Title: Epithelial membrane protein 2 (Emp2), Mus musculus

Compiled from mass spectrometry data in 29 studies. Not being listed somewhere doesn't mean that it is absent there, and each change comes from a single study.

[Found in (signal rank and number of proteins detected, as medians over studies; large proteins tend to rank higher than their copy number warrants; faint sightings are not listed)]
- cardiomyocytes: #1400 of 5500 (1 study)
- superior mesenteric artery: #1300 of 2400 (1 study)
- C2C12 myotubes: #1600 of 3600 (1 study)
- back skin dermis: #1200 of 1900 (1 study)
- calvarial osteoblasts: #2200 of 4800 (1 study)
- lung: #2800 of 7900 (5 studies, 54 to 4000)
- spinal cord stem cell cultures: #3000 of 7700 (1 study)
- skeletal muscle: #2200 of 3800 (1 study)
- pancreas: #3700 of 7900 (1 study)
- heart left ventricle: #3300 of 5100 (1 study)
- cortical astrocytes: #4100 of 6500 (1 study)
- forebrain: #4500 of 7600 (1 study)
- brain: #4400 of 6600 (2 studies, 4400 to 4500)

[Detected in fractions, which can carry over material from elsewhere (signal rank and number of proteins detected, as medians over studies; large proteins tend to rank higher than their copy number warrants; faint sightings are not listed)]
- lung, nuclear extract: #490 of 7400 (1 study)
- E0771 LM2 cells, plasma membrane: #860 of 3300 (1 study)

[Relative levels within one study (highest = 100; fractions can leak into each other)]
- fractions of 4T1 cells: motile vesicles 100, large extracellular vesicles 40, 2800 g pellet 23, small extracellular vesicles 23, down to blebbisomes 19

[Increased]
- CYLD-deficient vs wild-type, day 3 of reprogramming — mouse embryonic fibroblasts and early iPSC colonies during reprogramming with Yamanaka factors — 2.1× (n=3)
- Rbm20-R636Q homozygous (DCM) vs wild type, both given PBS — hearts of mice — 1.6× (n=4)
- Rbm20 P635L knock-in vs wild type — NP-40 soluble fraction of left ventricles of 14-17 week old mice — 1.8× (n=6)
- Rbm20 R636Q knock-in vs wild type — NP-40 soluble fraction of left ventricles of 14-17 week old mice — 1.8× (n=6)
- unilateral ureteral obstruction vs sham operation — kidney of adult mice — 2.8× (n=5)
- ERK inhibitor (24 h) vs DMSO — primary myoblasts isolated from mouse gastrocnemius muscle and expanded in culture — 3.4× (n=3)

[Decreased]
- wild-type C. rodentium-attached cells (6 dpi) vs uninfected — EpCAM+ colonic epithelial cells sorted from distal colon of C57BL/6 mice — 1.9× (n=3)
- CRM12 C. rodentium-attached cells (6 dpi) vs uninfected — EpCAM+ colonic epithelial cells sorted from distal colon of C57BL/6 mice — 1.4× (n=3)
- C. rodentium-attached vs non-attached cells, wild-type infection at 6 dpi — EpCAM+ colonic epithelial cells sorted from distal colon of C57BL/6 mice — 1.7× (n=3)
- bispecific anti-sclerostin/DKK1 antibody vs vehicle, in control-diet mice — tibial cortical bone of adult male C57BL/6JCrl mice with bone marrow removed — 4.2× (n=5)
- day 3 vs day 0 of reprogramming, wild-type — mouse embryonic fibroblasts and early iPSC colonies during reprogramming with Yamanaka factors — 1.9× (n=3)
- LPS plus insulin vs saline control — lung of adult male C57BL/6 mice — 1.8× (n=3)
- bleomycin (21 days) vs PBS, in wild type — lung of adult C57BL/6J mice — 1.7× (n=3)
- Pkp2 conditional knockout vs control — right ventricle of mice — 1.6× (n=5)

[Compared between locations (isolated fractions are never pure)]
- MoVes vs small EVs — extracellular vesicles from mouse 4T1 breast cancer cells — 4.8× higher (n=3)
- MoVes vs large EVs — extracellular vesicles from mouse 4T1 breast cancer cells — 2.2× higher (n=3)
- lung vs liver, ZT7 — Mus musculus nuclear extract — quantified only in Lung ZT7 (n=3)
- lung vs liver, ZT10 — Mus musculus nuclear extract — quantified only in Lung ZT10 (n=3)